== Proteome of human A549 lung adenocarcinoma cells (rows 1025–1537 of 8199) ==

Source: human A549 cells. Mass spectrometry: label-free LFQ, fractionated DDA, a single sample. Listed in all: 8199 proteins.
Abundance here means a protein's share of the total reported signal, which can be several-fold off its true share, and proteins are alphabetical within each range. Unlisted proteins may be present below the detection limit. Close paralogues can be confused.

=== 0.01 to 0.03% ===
- ABCC3
- ABHD10
- ABHD14B
- ACAT2
- ACBD3
- ACOT7
- ACOT9
- ACTR1A
- ADK
- ADNP
- ADSL
- AFG2A
- AHCYL1
- AIP
- AKAP13
- ALCAM
- ALDH16A1
- ALDOC
- AP1G1
- AP1M1
- AP2A2
- AP2M1
- AP3B1
- AP3D1
- APEH
- ARHGAP1
- ARL3
- ARPC3
- ARPC4
- ARPC5
- ASAH1
- ASNS
- ATAD3A
- ATOX1
- ATP1B1
- ATP5F1D
- ATP5ME
- ATP5MG
- ATP6V1B2
- ATXN10
- B4DL80, Cell division cycle protein 27 homolog
- BAG2
- BAG6
- BAX
- BCAT2
- BCLAF1
- BLMH
- BOP1
- BZW2
- CA12
- CAPG
- CARHSP1
- CCDC6
- CD151
- CD59
- CDC37
- CDC42BPB
- CEBPZ
- CFL2
- CHMP4B
- CLIC4
- CLPTM1
- CLPX
- CLTB
- CNBP
- CNN3
- CNPY2
- COLGALT1
- COMT
- COPE
- COPS2
- COPS3
- COPS4
- COX6C
- COX7A2
- CPD
- CPNE1
- CPOX
- CPSF6
- CPT1A
- CRK
- CRKL
- CSNK2B
- CTBP1
- CUL1
- CUL4B
- CYP24A1
- DARS2
- DBNL
- DDT/DDTL
- DDX19A
- DDX24
- DDX27
- DDX54
- DECR1
- DENR
- DHX30
- DHX36
- DIABLO
- DKC1
- DLAT
- DNAJC9
- DNMT1
- DPYSL3
- DRG1
- DSG2
- DST
- DYNC1LI2
- EBNA1BP2
- ECI1
- EDC4
- EEA1
- EEF1A2
- EIF1
- EIF1AX
- EIF2A
- EIF2AK2
- EIF3H
- EIF3M
- ELAC2
- ELP1
- ENAH
- ENO2
- ERLIN2
- ERO1A
- ESYT2
- ETHE1
- FAF2
- FAM107B
- FAM50A
- FAU
- FDPS
- FKBP10
- FKBP9
- GAA
- GALK1
- GALNT2
- GBF1
- GDI1
- GET3
- GFM1
- GLG1
- GLRX
- GNAI2
- GNG12
- GNL3
- GOLGA4
- GPAM
- GPRC5A
- GRB2
- GRSF1
- GRWD1
- GTF3C1
- H0YC42, Tumor protein D52
- H1-0
- H1-10
- HACD3
- HERC4
- HEXB
- HEXIM1
- HGS
- HIBADH
- HMGN3
- HNRNPH2
- HNRNPLL
- HSD17B11
- HSD17B12
- HSDL2
- HSPA4L
- HTATIP2
- HTATSF1
- IGF2BP3
- IGF2R
- IL18
- ILK
- IPO9
- IRF2BP2
- ITGA2
- ITPA
- ITPR3
- KATNAL2
- KPNA1
- KRT10
- KRT13
- KRT81
- LBR
- LMCD1
- LRBA
- LXN
- M6PR
- MACROH2A2
- MAGOH
- MANF
- MAP7
- MAT2B
- MCTS1
- ME2
- MESD
- METAP1
- MID1
- MLEC
- MPRIP
- MPST
- MRE11
- MRPL13
- MRPS22
- MTA2
- MTCH2
- MTHFD1L
- MTPN
- MTUS1
- MYG1
- MYO18A
- NAA10
- NAA50
- NANS
- NCAPH
- NCBP1
- NCKAP1
- NCOR2
- NDUFA9
- NDUFS3
- NDUFV1
- NHERF1
- NIPSNAP1
- NLRP2
- NMT1
- NNT
- NOMO1
- NPLOC4
- NT5DC1
- NUCB2
- NUDCD1
- NUP107
- NUP133
- NUP62
- NUP88
- NUTF2
- OAS3
- OAT
- OCIAD1
- OGT
- OK/KNS-cl.6
- OPA1
- OXSR1
- PABPN1
- PAFAH1B1
- PAIP1
- PAK4
- PAPSS2
- PARVA
- PCK2
- PCNP
- PCYOX1
- PDAP1
- PDLIM7
- PDS5A
- PDXDC1
- PELP1
- PES1
- PFDN2
- PFDN6
- PFKL
- PFKM
- PFN2
- PGP
- PIN1
- PITPNB
- PLAA
- PLS1
- PLXNB2
- PMM2
- PNPO
- PNPT1
- POLR1A
- POLR2A
- POLR2B
- PPID
- PPME1
- PPP1R12A
- PPP2R2A
- PPP5C
- PPP6R3
- PREP
- PRKAR1A
- PRKAR2A
- PRKCA
- PRMT5
- PRPF4
- PRPF40A
- PRPS1
- PSIP1
- PSMA2
- PSMB2
- PSMB3
- PSMB4
- PSMD10
- PSMD12
- PSMD14
- PSMD9
- PSPC1
- PTMS
- PTPA
- PTPN11
- PUM3
- PYCR1
- RAB6A
- RAE1
- RBBP4
- RBM12
- RBM28
- RCN2
- REEP5
- RELA
- RHOG
- RNPEPL1
- RPAP3
- RPGRIP1
- RPL36AL
- RPL38
- RRP1B
- RRS1
- SAMM50
- SAR1A
- SARS1
- SART1
- SART3
- SCAMP3
- SCO1
- SCRIB
- SCRN1
- SDHB
- SEC16A
- SEC22B
- SEC24C
- SEC61A1
- SEPTIN11
- SF1
- SF3A2
- SF3B5
- SF3B6
- SFXN3
- SGTA
- SH3BGRL
- SH3BGRL3
- SH3KBP1
- SHTN1
- SIPA1L3
- SLC1A5
- SLC25A1
- SLK
- SLTM
- SNRNP40
- SNRPA
- SNRPB2
- SNRPC
- SNRPD1
- SNU13
- SNX12
- SNX2
- SNX5
- SNX6
- SOD2
- SON
- SORD
- SQSTM1
- SRC
- SRM
- SRP54
- SRP68
- SRSF10
- SSR4
- STAT3
- STAU1
- STOM
- SUCLA2
- SUPT6H
- SWAP70
- SYNE2
- TBCD
- TBRG4
- TCEA1
- TES
- TFG
- THOP1
- TIAL1
- TIMM50
- TKFC
- TM9SF1
- TM9SF3
- TMED2
- TMED9
- TMEM109
- TNFAIP2
- TNPO3
- TOP2B
- TOR1AIP1
- TPP2
- TRA2B
- TRIM16
- TRMT10C
- TSFM
- TSR1
- TUBA1C
- TUBB2B
- TUBB6
- TUBG1
- TWF1
- U2AF1
- U2SURP
- UBA6
- UBAP2L
- UBE2K
- UBE2O
- UBE2Z
- UBQLN1
- UBXN1
- UMPS
- UNC45A
- USP10
- UTP14A
- UTP20
- VAMP3
- VPS13C
- VPS4B
- WDR43
- XPO5
- XPO7
- YBX3
- ZFR
- ZNF207
- ZNF326

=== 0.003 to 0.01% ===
- A0A096LPI6
- ACO1
- AFG3L2
- AHCTF1
- ARL8B
- CES1
- CHERP
- CIAPIN1
- CISD2
- CROCC
- CSTF1
- CTNNB1
- CYC1
- DAD1
- DIS3
- DNAJB11
- EFL1
- ERMP1
- FECH
- GALE
- H1-4
- HIP1
- HMGCS1
- IKBIP
- LAMB1
- LANCL1
- LIG1
- MAGED2
- MAVS
- MCCC2
- MRPL37
- MRTO4
- MYH14
- NAGK
- NAXE
- NCAPG
- NDUFA10
- NDUFB10
- NT5C2
- NUP153
- NUP160
- PARN
- PCM1
- PDS5B
- PGM3
- PLOD1
- PLOD3
- PMPCA
- PPP3CA
- PSPH
- PTCD3
- RO60
- RPS29
- RRP1
- RTTN
- SCFD1
- SKIC8
- SMCHD1
- SRP14
- SRP72
- STT3A
- STUB1
- SYPL1
- TBCE
- TBL1XR1
- THOC2
- TIMM13
- TMED7
- TMEM205
- TMEM214
- TTC1
- TXNDC12
- UACA
- VBP1
- WDHD1
- WDR12
- WDR18
- XPOT
- YTHDF3
- ZMPSTE24
- ZNF638